# CL 16:1_18:1_18:2_18:2

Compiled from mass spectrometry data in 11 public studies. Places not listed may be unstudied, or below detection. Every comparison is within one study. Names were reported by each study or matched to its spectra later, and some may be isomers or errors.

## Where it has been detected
- liver (Mus musculus) [3 studies]
- right ventricle (Ovis aries) [2 studies]
- Abram cells (Canis lupus familiaris) [1 study]
- Angus cells (Canis lupus familiaris) [1 study]
- Bliley cells (Canis lupus familiaris) [1 study]
- C2 cells (Canis lupus familiaris) [1 study]
- CML10C2 cells (Canis lupus familiaris) [1 study]
- CML6M cells (Canis lupus familiaris) [1 study]
- CMT12 cells (Canis lupus familiaris) [1 study]
- CMT27 cells (Canis lupus familiaris) [1 study]
- CTAC cells (Canis lupus familiaris) [1 study]
- Cindy-HSA cells (Canis lupus familiaris) [1 study]
- D17 cells (Canis lupus familiaris) [1 study]
- DH82 cells (Canis lupus familiaris) [1 study]
- Den-HSA cells (Canis lupus familiaris) [1 study]
- Gracie cells (Canis lupus familiaris) [1 study]
- HMPOS cells (Canis lupus familiaris) [1 study]
- Jones cells (Canis lupus familiaris) [1 study]
- Kinsey cells (Canis lupus familiaris) [1 study]
- McKinley cells (Canis lupus familiaris) [1 study]
- Moresco cells (Canis lupus familiaris) [1 study]
- Nike cells (Canis lupus familiaris) [1 study]
- OS24 cells (Canis lupus familiaris) [1 study]
- OSA8 cells (Canis lupus familiaris) [1 study]
- PARKS cells (Canis lupus familiaris) [1 study]
- STSA-1 cells (Canis lupus familiaris) [1 study]
- Tyler1 cells (Canis lupus familiaris) [1 study]
- Tyler2 cells (Canis lupus familiaris) [1 study]
- Yamane cells (Canis lupus familiaris) [1 study]
- A549 cells (Homo sapiens) [1 study]
- A549 cells (Homo sapiens with Rickettsia parkeri) [1 study]
- RCC4 cells (Homo sapiens) [1 study]
- skeletal muscle (Mus musculus) [1 study]
- kidney (Mus musculus) [1 study]
- bone marrow-derived macrophages (Mus musculus) [1 study]

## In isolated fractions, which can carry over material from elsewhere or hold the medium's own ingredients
- HEK293T cells, mitochondria (Homo sapiens) [1 study]
- skeletal muscle, mitochondria (Mus musculus) [1 study]

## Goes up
- bone marrow-derived macrophages from mice; LPS plus IFNγ vs untreated: 4.6x (n=4)